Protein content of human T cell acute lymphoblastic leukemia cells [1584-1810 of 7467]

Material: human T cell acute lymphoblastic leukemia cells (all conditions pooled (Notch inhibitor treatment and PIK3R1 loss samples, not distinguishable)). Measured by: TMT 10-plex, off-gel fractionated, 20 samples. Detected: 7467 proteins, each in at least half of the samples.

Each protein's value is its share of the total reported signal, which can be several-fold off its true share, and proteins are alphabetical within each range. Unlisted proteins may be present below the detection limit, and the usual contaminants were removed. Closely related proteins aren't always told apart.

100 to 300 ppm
CDKN2A-interacting protein (CDKN2AIP)
Centromere-associated protein E (CENPE)
Erlin-1 (ERLIN1)
Mapk-regulated corepressor-interacting protein 1 (MCRIP1)
Nuclear cap-binding protein subunit 3 (NCBP3)
NADH dehydrogenase [ubiquinone] 1 beta subcomplex subunit 5, mitochondrial (NDUFB5)
Nuclear pore glycoprotein p62 (NUP62)
Protein phosphatase 1 regulatory subunit 7 (PPP1R7)
Serine/threonine-protein phosphatase 6 regulatory subunit 3 (PPP6R3)
Tyrosine-protein phosphatase non-receptor type 1 (PTPN1)

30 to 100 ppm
Uncharacterized protein (A0A3B3ITX4)
Abl interactor 1 (ABI1)
Adenosine kinase (ADK)
ADP-ribosylhydrolase ARH3 (ADPRS)
Annexin A3 (ANXA3)
AP-1 complex subunit mu-1 (AP1M1)
Methylthioribulose-1-phosphate dehydratase (APIP)
ADP-ribosylation factor 4 (ARF4)
ADP-ribosylation factor 5 (ARF5)
ADP-ribosylation factor GTPase-activating protein 1 (ARFGAP1)
ADP-ribosylation factor-like protein 3 (ARL3)
Ubiquitin-like-conjugating enzyme ATG3 (ATG3)
V-type proton ATPase subunit B, brain isoform (ATP6V1B2)
Ataxin-2 (ATXN2)
Protein bicaudal D homolog 2 (BICD2)
Dual E2 ubiquitin-conjugating enzyme/E3 ubiquitin-protein ligase BIRC6 (BIRC6)
Ribosome biogenesis protein BMS1 homolog (BMS1)
Bystin (BYSL)
Calumenin (CALU)
Calpain small subunit 1 (CAPNS1)
Cyclin-T1 (CCNT1)
T-cell surface glycoprotein CD3 epsilon chain (CD3E)
Pre-mRNA-processing factor 17 (CDC40)
Borealin (CDCA8)
Centromere protein C (CENPC)
Coiled-coil-helix-coiled-coil-helix domain-containing protein 2 (CHCHD2)
CLIP-associating protein 2 (CLASP2)
CCHC-type zinc finger nucleic acid binding protein (CNBP)
Procollagen galactosyltransferase 1 (COLGALT1)
COP9 signalosome complex subunit 5 (COPS5)
Cytochrome c oxidase subunit 7A2-like, mitochondrial (COX7A2L)
Carnitine O-palmitoyltransferase 2, mitochondrial (CPT2)
Probable serine carboxypeptidase CPVL (CPVL)
Quinone oxidoreductase (CRYZ)
Transcriptional repressor CTCF (CTCF)
Cullin-2 (CUL2)
CWF19-like protein 1 (CWF19L1)
CXXC motif containing zinc binding protein (CZIB)
Drebrin (DBN1)
Dynactin subunit 3 (DCTN3)
Pre-mRNA-splicing factor ATP-dependent RNA helicase PRP16 (DHX38)
Disks large-associated protein 5 (DLGAP5)
DnaJ homolog subfamily B member 6 (DNAJB6)
Dolichol-phosphate mannosyltransferase subunit 1 (DPM1)
Dihydropyrimidine dehydrogenase [NADP(+)] (DPYD)
Developmentally-regulated GTP-binding protein 2 (DRG2)
Enoyl-CoA delta isomerase 2, mitochondrial (ECI2)
Enhancer of mRNA-decapping protein 3 (EDC3)
EH domain-containing protein 2 (EHD2)
Translation initiation factor eIF2B subunit alpha (EIF2B1)
Translation initiation factor eIF2B subunit gamma (EIF2B3)
Band 4.1-like protein 2 (EPB41L2)
Electron transfer flavoprotein subunit beta (ETFB)
Transcription factor ETV6 (ETV6)
RNA-binding protein EWS (EWSR1)
Exocyst complex component 4 (EXOC4)
Protein FAM114A2 (FAM114A2)
Protein FAM98B (FAM98B)
Pre-mRNA 3'-end-processing factor FIP1 (FIP1L1)
RNA-binding protein FXR2 (FXR2)
Galactokinase (GALK1)
Glutamate--cysteine ligase regulatory subunit (GCLM)
GTPase IMAP family member 8 (GIMAP8)
Golgi apparatus protein 1 (GLG1)
Cytokine-like nuclear factor N-PAC (GLYR1)
Guanine nucleotide-binding protein G(I)/G(S)/G(T) subunit beta-1 (GNB1)
Nucleolar GTP-binding protein 2 (GNL2)
Glucosamine 6-phosphate N-acetyltransferase (GNPNAT1)
Glutathione peroxidase 7 (GPX7)
GRB2-related adapter protein 2 (GRAP2)
GRIP1-associated protein 1 (GRIPAP1)
Transcription initiation factor IIB (GTF2B)
General transcription factor 3C polypeptide 4 (GTF3C4)
Histone acetyltransferase type B catalytic subunit (HAT1)
E3 ISG15--protein ligase HERC5 (HERC5)
Beta-hexosaminidase subunit beta (HEXB)
Hepatocyte growth factor-regulated tyrosine kinase substrate (HGS)
HIRA-interacting protein 3 (HIRIP3)
Signal peptide peptidase (HM13)
High mobility group protein 20A (HMG20A)
Non-histone chromosomal protein HMG-14 (HMGN1)
Hyaluronan mediated motility receptor (HMMR)
Heme oxygenase (biliverdin-producing) (HMOX2)
Heterogeneous nuclear ribonucleoprotein L-like (HNRNPLL)
Hydroxysteroid dehydrogenase-like protein 2 (HSDL2)
Importin-9 (IPO9)
Interferon regulatory factor 2-binding protein 1 (IRF2BP1)
Butyryl-CoA dehydrogenase (IVD)
Voltage-gated potassium channel subunit beta-2 (KCNAB2)
Lysine-specific demethylase 3A (KDM3A)
Kinesin-like protein KIF22 (KIF22)
Importin subunit alpha-7 (KPNA6)
Kynurenine--oxoglutarate transaminase 3 (KYAT3)
Lysosome-associated membrane glycoprotein 1 (LAMP1)
Glutathione S-transferase LANCL1 (LANCL1)
La-related protein 4B (LARP4B)
Leucine--tRNA ligase, mitochondrial (LARS2)
Lymphoid enhancer-binding factor 1 (LEF1)
U6 snRNA-associated Sm-like protein LSm3 (LSM3)
Acyl-protein thioesterase 2 (LYPLA2)
Mitotic spindle assembly checkpoint protein MAD1 (MAD1L1)
Dual specificity mitogen-activated protein kinase kinase 3 (MAP2K3)
Mitogen-activated protein kinase 14 (MAPK14)
Myristoylated alanine-rich C-kinase substrate (MARCKS)
Malignant T-cell-amplified sequence 1 (MCTS1)
Mediator of DNA damage checkpoint protein 1 (MDC1)
Mediator of RNA polymerase II transcription subunit 17 (MED17)
Methionine aminopeptidase 2 (METAP2)
N(6)-adenosine-methyltransferase non-catalytic subunit METTL14 (METTL14)
Methylmalonyl-CoA mutase, mitochondrial (MMUT)
Mannosyl-oligosaccharide glucosidase (MOGS)
Small ribosomal subunit protein bS1m (MRPS28)
Small ribosomal subunit protein mS31 (MRPS31)
Small ribosomal subunit protein uS5m (MRPS5)
Serine/threonine-protein kinase mTOR (MTOR)
Poly(A) RNA polymerase, mitochondrial (MTPAP)
NEDD4-binding protein 2 (N4BP2)
Gamma-soluble NSF attachment protein (NAPG)
Nibrin (NBN)
Condensin complex subunit 3 (NCAPG)
Nuclear receptor corepressor 1 (NCOR1)
NADH dehydrogenase [ubiquinone] iron-sulfur protein 6, mitochondrial (NDUFS6)
Adaptin ear-binding coat-associated protein 2 (NECAP2)
Nuclear factor 1 C-type (NFIC)
Omega-amidase NIT2 (NIT2)
60S ribosomal export protein NMD3 (NMD3)
Nucleolar protein 10 (NOL10)
U3 small nucleolar RNA-associated protein NOL7 (NOL7)
Nucleolar protein 14 (NOP14)
Nitric oxide synthase-interacting protein (NOSIP)
Nuclear receptor-binding protein (NRBP1)
Nardilysin (NRDC)
Oxidized purine nucleoside triphosphate hydrolase (NUDT1)
FMR1-interacting protein NUFIP2 (NUFIP2)
Nuclear pore complex protein Nup160 (NUP160)
Oxysterol-binding protein-related protein 8 (OSBPL8)
Polyadenylate-binding protein-interacting protein 1 (PAIP1)
Protein PBDC1 (PBDC1)
Protein disulfide-isomerase A5 (PDIA5)
Peroxisomal biogenesis factor 19 (PEX19)
Bifunctional polynucleotide phosphatase/kinase (PNKP)
Protein O-glucosyltransferase 3 (POGLUT3)
DNA polymerase (POLA1)
Polymerase delta-interacting protein 3 (POLDIP3)
Peptidyl-prolyl cis-trans isomerase-like 3 (PPIL3)
Peroxiredoxin-4 (PRDX4)
5'-AMP-activated protein kinase catalytic subunit alpha-1 (PRKAA1)
Protein kinase C theta type (PRKCQ)
Proteasome subunit beta type-3 (PSMB3)
Small ribosomal subunit protein mS39 (PTCD3)
Protein tyrosine phosphatase type IVA 2 (PTP4A2)
Pseudouridylate synthase 7 homolog (PUS7)
Transcriptional regulator QRICH1 (QRICH1)
Ras-related protein Rab-18 (RAB18)
Ras-related protein Rab-2A (RAB2A)
Rab-like protein 3 (RABL3)
Ribonucleoprotein PTB-binding 1 (RAVER1)
Retinoblastoma-binding protein 5 (RBBP5)
Probable RNA-binding protein 19 (RBM19)
Pre-mRNA-splicing factor RBM22 (RBM22)
RNA-binding protein 3 (RBM3)
RNA 3'-terminal phosphate cyclase-like protein (RCL1)
Reticulocalbin-2 (RCN2)
GTP-binding protein Rheb (RHEB)
E3 ubiquitin-protein ligase RNF114 (RNF114)
E3 ubiquitin-protein ligase RNF168 (RNF168)
Aminopeptidase B (RNPEP)
Protein XRP2 (RP2)
Ribosome production factor 2 homolog (RPF2)
Small ribosomal subunit protein uS8 (RPS15A)
Ribosomal protein S6 kinase alpha-3 (RPS6KA3)
Ribosomal RNA processing protein 1 homolog A (RRP1)
U3 small nucleolar RNA-interacting protein 2 (RRP9)
Ribosome biogenesis regulatory protein homolog (RRS1)
RNA 3'-terminal phosphate cyclase (RTCA)
SAP30-binding protein (SAP30BP)
Protein scribble homolog (SCRIB)
Protein transport protein Sec23A (SEC23A)
Protein transport protein Sec24C (SEC24C)
Serpin B6 (SERPINB6)
Probable helicase senataxin (SETX)
Kanadaptin (SLC4A1AP)
Mothers against decapentaplegic homolog (SMAD4)
Stromal membrane-associated protein 2 (SMAP2)
Survival of motor neuron-related-splicing factor 30 (SMNDC1)
Synaptosomal-associated protein 29 (SNAP29)
Spectrin beta chain, non-erythrocytic 2 (SPTBN2)
SRSF protein kinase 1 (SRPK1)
Microtubule nucleation factor SSNA1 (SSNA1)
Signal transducer and activator of transcription 5B (STAT5B)
Stromal interaction molecule 1 (STIM1)
Spermatid perinuclear RNA-binding protein (STRBP)
Pre-mRNA-splicing factor SYF2 (SYF2)
Translational activator of cytochrome c oxidase 1 (TACO1)
Transcription initiation factor TFIID subunit 1 (TAF1)
Tubulin-specific chaperone E (TBCE)
Tuftelin-interacting protein 11 (TFIP11)
THO complex subunit 7 (THOC7)
Cytotoxic granule associated RNA binding protein TIA1 (TIA1)
Thymidine kinase, cytosolic (TK1)
Transmembrane 9 superfamily member 2 (TM9SF2)
Transmembrane 9 superfamily member 3 (TM9SF3)
Mitochondrial import receptor subunit TOM5 homolog (TOMM5)
DNA topoisomerase 2-binding protein 1 (TOPBP1)
Transformer-2 protein homolog alpha (TRA2A)
Tetratricopeptide repeat protein 1 (TTC1)
Ubiquitin-conjugating enzyme E2 K (UBE2K)
Ubiquitin domain-containing protein UBFD1 (UBFD1)
Ubiquilin-1 (UBQLN1)
E3 UFM1-protein ligase 1 (UFL1)
U3 small nucleolar RNA-associated protein 6 homolog (UTP6)
Vesicle-associated membrane protein-associated protein B/C (VAPB)
WD repeat-containing protein 43 (WDR43)
WD repeat-containing protein 48 (WDR48)
WD repeat-containing protein 82 (WDR82)
YTH domain-containing family protein 1 (YTHDF1)
Zinc finger CCCH-type with G patch domain-containing protein (ZGPAT)